== Glutathione S-transferase P (Gstp1), Rattus norvegicus [P04906] ==

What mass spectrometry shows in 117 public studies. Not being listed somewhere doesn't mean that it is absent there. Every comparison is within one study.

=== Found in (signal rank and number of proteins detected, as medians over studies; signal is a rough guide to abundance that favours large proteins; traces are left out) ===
- thymus — no. 55 of 3800 (1 study)
- cochlea — no. 45 of 2000 (1 study)
- PC12 cells — no. 91 of 3600 (3 studies, 41 to 93)
- lung — no. 110 of 5100 (3 studies, 72 to 150)
- cerebral cortex — no. 100 of 3900 (1 study)
- ovary — no. 100 of 2400 (1 study)
- cardiac fibroblasts — no. 110 of 2800 (1 study)
- astrocytes — no. 98 of 2200 (2 studies, 58 to 140)
- spinal cord — no. 160 of 5500 (4 studies, 150 to 290)
- C6 cells — no. 76 of 1100 (2 studies, 36 to 120)
- Sertoli cells — no. 160 of 4400 (1 study)
- kidney — no. 160 of 4000 (6 studies, 61 to 470)
- trigeminal ganglion — no. 180 of 4800 (1 study)
- glomerulus — no. 210 of 6200 (1 study)
- spinal dorsal horn — no. 120 of 1700 (1 study)
- NR8383 cells — no. 200 of 3700 (2 studies, 120 to 270)
- bronchoalveolar lavage fluid — no. 71 of 470 (1 study)
- cardiomyocytes — no. 190 of 3500 (4 studies, 73 to 950)
- cortical neurons — no. 200 of 3300 (2 studies, 180 to 230)
- colon — no. 150 of 1800 (1 study)
- neurointermediate lobe of pituitary — no. 350 of 7400 (2 studies, 190 to 520)
- left atrium — no. 310 of 5600 (1 study)
- neocortex — no. 260 of 3300 (1 study)
- right atrium — no. 350 of 5700 (1 study)
- kidney tubules — no. 370 of 5900 (1 study)
- testis — no. 270 of 3000 (4 studies, 170 to 370)
- frontal cortex — no. 380 of 5800 (2 studies, 350 to 410)
- cultured neuronal cells — no. 410 of 6300 (1 study)
- medial prefrontal cortex — no. 370 of 4500 (1 study)
- left ventricle — no. 410 of 5400 (1 study)
- plantaris muscle — no. 190 of 1100 (1 study)
- visual cortex — no. 250 of 1900 (1 study)
- brain — no. 320 of 3200 (9 studies, middle half 180 to 340)
- medial amygdala — no. 390 of 4500 (1 study)
- oligodendrocyte precursor cells — no. 350 of 3400 (1 study)
- retina — no. 140 of 520 (2 studies, 100 to 180)
- heart primordium — no. 530 of 7200 (1 study)
- prostate — no. 400 of 3900 (1 study)
- spleen — no. 340 of 2600 (1 study)
- right ventricle — no. 400 of 3200 (2 studies, 380 to 430)
- cerebellar white matter — no. 530 of 4900 (1 study)
- gastrocnemius muscle — no. 150 of 400 (1 study)
- primitive heart tube — no. 650 of 7100 (1 study)
- muscle — no. 300 of 1400 (1 study)
- cardiomyocyte-neuron co-culture — no. 400 of 2500 (1 study)
- RCS cells — no. 470 of 3400 (1 study)
- urine — no. 360 of 1900 (1 study)
- hippocampus — no. 530 of 4000 (11 studies, middle half 200 to 660)
- heart ventricle — no. 400 of 2100 (1 study)
- skeletal muscle — no. 460 of 2600 (2 studies, 400 to 520)
- saliva — no. 170 of 360 (1 study)
- cerebellum molecular layer — no. 660 of 5100 (1 study)
- NR8383 macrophages — no. 340 of 1300 (1 study)
- nucleus accumbens — no. 740 of 5900 (2 studies, 480 to 990)
- heart left ventricle — no. 550 of 3300 (5 studies, 330 to 1000)
- periodontal ligament — no. 250 of 600 (1 study)
- cerebrospinal fluid — no. 290 of 730 (2 studies, 210 to 360)
- bone marrow mesenchymal stromal cells — no. 910 of 7300 (1 study)
- atrial cardiomyocytes — no. 710 of 4400 (1 study)
- heart — no. 500 of 2100 (14 studies, middle half 400 to 680)
- ependymal cells — no. 380 of 1100 (1 study)
- lateral septum — no. 730 of 3800 (1 study)
- spermatocytes — no. 840 of 4300 (1 study)
- intestinal fluid — no. 310 of 480 (1 study)
- liver — no. 910 of 3300 (13 studies, middle half 800 to 1200)
- spermatids — no. 1200 of 4200 (1 study)
- submandibular gland — no. 1400 of 4700 (1 study)
- R28 cells — no. 1400 of 4200 (1 study)
- blood — no. 940 of 1400 (1 study)

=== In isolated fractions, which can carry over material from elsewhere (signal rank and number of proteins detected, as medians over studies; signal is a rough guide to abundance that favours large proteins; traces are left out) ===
- juxtamedullary renal cortex, depleted of abundant proteins — no. 34 of 1500 (1 study)
- outer renal cortex, depleted of abundant proteins — no. 77 of 1500 (1 study)
- PC12 cells, culture medium — no. 97 of 1900 (1 study)
- C6 cells, culture medium — no. 75 of 630 (1 study)
- striatum, membranes — no. 210 of 2400 (1 study)
- NR8383 cells, culture medium — no. 95 of 450 (1 study)
- frontal cortex, synaptosomes — no. 470 of 6700 (1 study)
- prefrontal cortex, synaptosol — no. 190 of 850 (1 study)
- NR8383 macrophages, culture medium — no. 150 of 540 (1 study)
- prefrontal cortex, cytosol — no. 230 of 1200 (2 studies, 230 to 240)
- hippocampus, synaptoneurosomes — no. 450 of 3800 (1 study)
- prefrontal cortex, non-synaptic mitochondria — no. 230 of 960 (1 study)
- cultured neuronal cells, culture medium — no. 500 of 2900 (1 study)
- prefrontal cortex, synaptosomes — no. 460 of 1800 (1 study)

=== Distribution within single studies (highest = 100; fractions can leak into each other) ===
- kidney 100, lung 63, brain 41, testis 30, down to liver 10
- kidney 100, lung 38, testis 22, skeletal muscle 13
- brain 100, kidney 99, testis 76, liver 24

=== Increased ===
- NHE6 knockout vs wild type, in hippocampus of young (1.5-month-old) male rats: 1.6x (n=7)
- 3 days of differentiation vs undifferentiated myoblasts, in membrane-enriched fraction of rat L6 myoblast cell line differentiated into myotubes: 1.5x (n=3)
- 7-day myotubes vs undifferentiated myoblasts, in membrane-enriched fraction of rat L6 myoblast cell line differentiated into myotubes: 1.8x (n=3)
- high-dose disulfiram vs control diet, in liver of adult male Sprague-Dawley rats fed a standard diet: 1.6x (n=8)
- 18-month tumor vs age-matched untreated control, in mitochondria isolated from liver of Fisher 344 rats: quantified only in 18 mo tumor (n=3)
- ZSF1 obese HFpEF vs WKY control, in liver of rats: 1.6x (n=5)
- Torin1 vs untreated, wild type, in rat RCS chondrosarcoma cells: 2.1x (n=4)

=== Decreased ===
- pregnancy (day 18 of gestation) vs non-pregnant, in liver of adult female Wistar rats: 1.6x (n=7)
- VAMP7 knockout vs wild type, in secreted proteins in the culture medium of rat PC12 cells: 3.1x (n=3)

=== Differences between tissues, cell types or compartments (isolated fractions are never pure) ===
- brain vs liver, in Rattus norvegicus: 3.6x higher (n=3)
- C6 glioma cells vs astrocytes, in Rattus norvegicus: 1.7x higher (n=11)
- cardiac fibroblasts vs cardiomyocytes, in Rattus norvegicus: 1.5x lower (n=3)
- kidney vs liver, in Rattus norvegicus: 4.1x higher (n=3)
- liver vs brain, in Rattus norvegicus: 4.4x lower (n=8, technical repeats)
- lung vs kidney, in Rattus norvegicus: 2.7x lower (n=4)
- skeletal muscle vs liver, both fresh frozen, in Rattus norvegicus: 2.9x higher (n=4)
- leg muscle vs kidney, in Rattus norvegicus: 6.7x lower (n=4)
- testis vs liver, both fresh frozen, in Rattus norvegicus: 4.9x higher (n=4)
- testis vs kidney, in Rattus norvegicus: 4.2x lower (n=4)
- testis vs liver, in Rattus norvegicus: 3x higher (n=3)